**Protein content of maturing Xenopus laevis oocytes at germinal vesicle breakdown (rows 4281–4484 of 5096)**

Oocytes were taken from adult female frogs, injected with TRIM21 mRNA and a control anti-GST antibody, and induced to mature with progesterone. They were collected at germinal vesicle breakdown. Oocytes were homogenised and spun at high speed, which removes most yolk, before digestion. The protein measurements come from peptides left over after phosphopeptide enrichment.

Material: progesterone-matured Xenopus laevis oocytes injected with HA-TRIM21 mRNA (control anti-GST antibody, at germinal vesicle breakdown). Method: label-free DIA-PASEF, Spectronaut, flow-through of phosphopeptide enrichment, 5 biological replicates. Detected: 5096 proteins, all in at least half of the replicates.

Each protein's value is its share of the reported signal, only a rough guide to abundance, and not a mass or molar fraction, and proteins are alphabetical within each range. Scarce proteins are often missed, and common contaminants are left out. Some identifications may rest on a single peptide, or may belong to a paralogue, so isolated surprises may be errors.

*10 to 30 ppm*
Activity-dependent neuroprotector Homeobox protein (adnp.L); Annexin A2-B (anxa2-b/anxa2-a); DCC-interacting protein 13-beta (appl2.L); Arsenite methyltransferase (as3mt.1.L); Centrosomal protein 192kDa L homeolog isoform X3 (cep192.L); Chitinase domain-containing protein 1 (chid1); Cytoskeleton-associated protein 2 isoform X3 (ckap2.S); C-reactive protein (crp); RNA helicase (dhx9.S); Dynein heavy chain 1, axonemal (dnah1.L); F-box only protein 27 isoform X1 (fbxo27.S); FAD-dependent oxidoreductase domain-containing protein 1 (foxred1); FRAS1-related extracellular matrix protein 2 (frem3.L); Geranylgeranyl pyrophosphate synthase isoform X1 (ggps1.S); Kynurenine--oxoglutarate transaminase 3 (kyat3.S); RNA polymerase-associated protein LEO1 (leo1.L); Endoplasmic reticulum junction formation protein lunapark (lnpk); Elongation factor 1-alpha (LOC100037028); RNA exonuclease 1 homolog isoform X1 (LOC108713948); Matrin-3 (matr3.S); Mediator of RNA polymerase II transcription subunit 11 (med11); Mediator of RNA polymerase II transcription subunit 30 (med30); Phosphatidylinositol-3-phosphate phosphatase (mtmr3.S); Nitric oxide synthase-interacting protein (nosip); NTF2-related export protein (nxt2.L); 3-oxoacyl-[acyl-carrier-protein] synthase (oxsm.S); Pescadillo homolog (pes1); Phosphorylase b kinase regulatory subunit (phkb.L); protein kinase C (pkn3.S).
Inositol hexakisphosphate and diphosphoinositol-pentakisphosphate kinase (ppip5k2.L); Protein phosphatase 2 scaffold subunit Aalpha (ppp2r1a.L); U1 small nuclear ribonucleoprotein 70 kDa (snrnp70); RRM domain-containing protein (snrpb2.L); Son of sevenless homolog 1 (sos1.S); Transcription factor Sp3 isoform X2 (sp3.L); S1 RNA-binding domain-containing protein 1 isoform X2 (srbd1.L); Tripartite motif-containing protein 2 (trim2.L); ATP(CTP):tRNA nucleotidyltransferase (trnt1.S); Ribosome biogenesis protein WDR12 (wdr12.L); Proteasome activator complex subunit 1 (XELAEV_18010216mg); DNA helicase (XELAEV_18011184mg); Ig-like domain-containing protein (XELAEV_18011330mg); U5 small nuclear ribonucleoprotein 40 kDa protein (XELAEV_18012059mg); Nuclear migration protein nudC (XELAEV_18012105mg); J domain-containing protein (XELAEV_18019391mg); GDP/GTP exchange factor Sec2 N-terminal domain-containing protein (XELAEV_18021169mg); RRM domain-containing protein (XELAEV_18022326mg); tRNA methyltransferase 10 homolog A (XELAEV_18027834mg); Cytochrome c1, heme protein, mitochondrial (XELAEV_18034091mg); DNA polymerase epsilon subunit 3 (XELAEV_18038182mg); Cytochrome P450 27C1 (XELAEV_18046959mg).

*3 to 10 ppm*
Multidrug resistance-associated protein 1 (abcc1.L); Acetyl-CoA acetyltransferase 2 (acat2.S); Acyl-coenzyme A oxidase (acox1.S); Ankyrin repeat domain-containing protein 13A isoform X3 (ankrd13a.S); amyloid beta (A4) precursor protein-binding, family B, member 1 (Fe65) L homeolog isoform X1 (apbb1.L); Arginyl-tRNA--protein transferase 1 (ate1.L); Biorientation of chromosomes in cell division protein 1-like 1 isoform X4 (bod1l1.L); UPF0729 protein C18orf32 homolog (c1h18orf32.L); UPF0489 protein C5orf22 homolog (c5orf22.L); Calcium-dependent secretion activator 2 isoform X9 (cadps2.L); Protein CASC3 (casc3.S); E3 ubiquitin-protein ligase Hakai (cbll1); Centrosomal protein of 97 kDa (cep97); Cilia and flagella associated protein 410 (cfap410.S); Citron Rho-interacting kinase (cit.L); CAP-Gly domain-containing linker protein 1 isoform X2 (clip1.L); Caseinolytic peptidase B protein homolog (clpb.L); Cap-specific mRNA (nucleoside-2'-O-)-methyltransferase 1 (cmtr1.L); CCR4-NOT transcription complex subunit 3 S homeolog isoform X2 (cnot3.S); Cleavage and polyadenylation specificity factor subunit 6 (cpsf6.S); Carnitine O-acetyltransferase isoform X1 (crata.L); Cold shock domain-containing protein C2 (csdc2.L); D-amino-acid oxidase (dao.L); Death-associated protein S homeolog (dap.S); D-aspartate oxidase isoform X1 (ddo.L); Protein diaphanous homolog 1 isoform X1 (diaph1.L).
Disks Large homolog 3 isoform X7 (dlg3.S); Dual specificity protein phosphatase 22 (dusp22); Eukaryotic translation initiation factor 2A (eif2a); Exocyst complex component 7 (exoc7.L); Fatty-acid amide hydrolase 2 (faah2.L); peptidylprolyl isomerase (fkbpl.S); Fragile X messenger ribonucleoprotein 1 homolog B (fmr1-b); Uncharacterized protein gcna.L isoform X1 (gcna.L); Uncharacterized protein LOC734511 isoform X1 (gorasp2.S); HAUS augmin-like complex subunit 5 (haus5.L); Protein HIRA (hira); Insulin-degrading enzyme isoform X1 (ide.L); SOSS complex subunit C (inip); Integrator complex subunit 14 (ints14.S); Interferon regulatory factor 6 S homeolog isoform X1 (irf6.S); Uncharacterized protein KIAA1143 homolog (KIAA1143.S); Kinesin-like protein (kif3a.L); Kinesin-like protein (kif3b.S); Kynureninase (kynu.L); Ribosomal biogenesis protein LAS1L isoform X2 (las1l.S); Calmodulin-regulated spectrin-associated protein 1-like isoform X2 (LOC108698179); Galectin (LOC108699171); E3 ubiquitin-protein ligase RNF213 isoform X1 (LOC108700992); Protein mono-ADP-ribosyltransferase PARP15 isoform X1 (LOC108701325); Septin-2A (LOC108707132); Disco-interacting protein 2 homolog B isoform X2 (LOC108709000).
Starch-binding domain-containing protein 1 (LOC108711198); Trans-Golgi network integral membrane protein 1 (LOC108711586); Tight junction protein ZO-1 isoform X4 (LOC108712948); E3 ubiquitin-protein ligase TRIM7 (LOC108715167); LUC7-like 2 pre-mRNA splicing factor S homeolog isoform X4 (luc7l2.S); Mitogen-activated protein kinase kinase kinase 7 (map3k7.S); Mitogen-activated protein kinase 1 (mapk1); MGC68667 protein (mapre3.S); Malonyl-CoA-acyl carrier protein transacylase, mitochondrial (mcat.L); 5-formyltetrahydrofolate cyclo-ligase (mthfs.L); Translation initiation factor IF-3, mitochondrial (mtif3.L); Microtubule-associated tumor suppressor 1 homolog (mtus1); Unconventional myosin-Ia (myo1a.L); Condensin complex subunit 1 (ncapd2.S); LOC494634 protein (ndufa4.S); Peptide-N(4)-(N-acetyl-beta-glucosaminyl)asparagine amidase (ngly1.S); Ribonucloprotein (nhp2.S); Niban apoptosis regulator 2 S homeolog isoform X1 (niban2.S); Probable 28S rRNA (cytosine(4447)-C(5))-methyltransferase (nop2.L); N-terminal Xaa-Pro-Lys N-methyltransferase 1-A (ntmt1-a/ntmt1-b); Protein odr-4 homolog (odr4); Uncharacterized protein paics.2.L isoform X2 (paics.2.L); Polyadenylate-binding protein-interacting protein 1 (paip1); non-specific serine/threonine protein kinase (pak1.S); Phospholipase A2 (pla2g4f.L); DNA-directed RNA polymerase I subunit RPA49 (polr1e).
DNA-directed RNA polymerase III subunit RPC4 (polr3d.L); protein phosphatase 1 regulatory subunit 13 like L homeolog isoform X4 (ppp1r13l.L); Protein kinase C beta type (prkcb); Serine/threonine-protein kinase (prkd1.S); PRKR-interacting protein 1 homolog (prkrip1); Pre-mRNA-processing factor 39 (prpf39); Protein PRRC1-B (prrc1-b); Protein PRRC2B isoform X6 (prrc2b.S); Rab3 GTPase-activating protein non-catalytic subunit (rab3gap2.L); Ribosomal biogenesis factor (rbis.S); EF-hand domain-containing protein (rcn1.L); Regulator of G-protein signaling 8 isoform X1 (rgs3.S); MGC84124 protein (rpp25l.S); U4/U6.U5 tri-snRNP-associated protein 1 (sart1.S); Leukocyte elastase inhibitor (serpinb1); Nonsense-mediated mRNA decay factor SMG8 (smg8.L); Synaptosome associated protein 91kDa S homeolog isoform X5 (snap91.S); Sorting nexin-7 (snx7.L); Sperm-associated antigen 5 (spag5.L); Protein Spindly-B (spdl1-b); Serum response factor-binding protein 1 (srfbp1.L); Signal transducer and activator of transcription (stat1.L); STE20-related kinase adapter protein alpha (strada.S); Spermatid perinuclear RNA-binding protein (strbp); Succinyl-CoA:glutarate CoA-transferase (sugct.L); Uncharacterized protein LOC734367 isoform X1 (surf2.S).
TBC1 domain family member 22B isoform X1 (tbc1d22b.S); TBCC domain-containing protein 1 (tbccd1); Testis expressed 10 S homeolog isoform X2 (tex10.S); 52 kDa repressor of the inhibitor of the protein kinase (thap12.S); Transmembrane emp24 domain-containing protein 2 isoform X2 (tmed2.S); Protein TMED8 (tmed8.L); Tripeptidyl-peptidase 2 (tpp2.S); Targeting protein for Xklp2-A (tpx2-a); tRNA dimethylallyltransferase (trit1.L); tRNA (guanine(37)-N1)-methyltransferase (trmt5.L); tRNA-splicing endonuclease subunit Sen34 (tsen34.L); ubiquitin like 7 S homeolog isoform X1 (ubl7.S); E3 ubiquitin-protein ligase UBR5 isoform X1 (ubr5.S); Ubiquitin carboxyl-terminal hydrolase 24 (usp24.L); Vesicle transport through interaction with t-SNAREs 1A L homeolog isoform X5 (vti1a.L); WASH complex subunit 2A isoform X1 (washc2a.L); WD repeat-containing protein 47 isoform X1 (wdr47.L); WD repeat domain phosphoinositide-interacting protein 2 (wipi2); Telomerase Cajal body protein 1 (wrap53.L); Uncharacterized protein XB5835757.S isoform X1 (XB5835757.S); Uncharacterized protein LOC733419 isoform X1 (XB5885308.S); VLIG-type G domain-containing protein (XELAEV_18001255mg); Rab-GAP TBC domain-containing protein (XELAEV_18005191mg); Ubiquitin fusion degradation protein 1 homolog (XELAEV_18007694mg); COMM domain-containing protein (XELAEV_18007981mg); Ataxin-2 C-terminal domain-containing protein (XELAEV_18008780mg).
Small nuclear ribonucleoprotein Sm D3 (XELAEV_18010496mg); 28S ribosomal protein S30, mitochondrial (XELAEV_18010981mg); VWFA domain-containing protein (XELAEV_18013667mg); L-gulonate 3-dehydrogenase (XELAEV_18013793mg); Carbohydrate kinase FGGY N-terminal domain-containing protein (XELAEV_18014204mg); ASCH domain-containing protein (XELAEV_18018080mg); Cyclic nucleotide-binding domain-containing protein (XELAEV_18020987mg); Small acidic protein (XELAEV_18021707mg); proline--tRNA ligase (XELAEV_18023215mg); Zinc finger Ran-binding domain-containing protein 2 (XELAEV_18025088mg); HEAT repeat-containing protein 5B (XELAEV_18026727mg); Cystatin domain-containing protein (XELAEV_18027263mg); Cell division cycle 5-like protein (XELAEV_18030167mg); Velo1 protein (XELAEV_18031248mg); UBZ4-type domain-containing protein (XELAEV_18031560mg); Zw10 kinetochore protein (XELAEV_18035545mg); HSac2 domain-containing protein (XELAEV_18035814mg); Serpin domain-containing protein (XELAEV_18039575mg); Pyrroline-5-carboxylate reductase (XELAEV_18043744mg); Anaphase-promoting complex subunit 4-like WD40 domain-containing protein (XELAEV_18044430mg); DNA repair protein XRCC1 (xrcc1.S); Protein archease (zbtb8os.L); Zinc finger protein 638 isoform X1 (znf638.S).